Xenopus tropicalis Acyl-CoA thioesterase 9 (acot9)

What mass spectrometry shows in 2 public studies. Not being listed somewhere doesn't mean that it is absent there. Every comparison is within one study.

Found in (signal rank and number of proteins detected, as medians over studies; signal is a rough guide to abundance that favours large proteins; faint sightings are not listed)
* back skin  no. 910 of 2100 (1 study)
* embryo  no. 900 of 1900 (1 study)
* toe tip  no. 1200 of 2300 (1 study)
* toe tip with claw  no. 1200 of 2100 (1 study)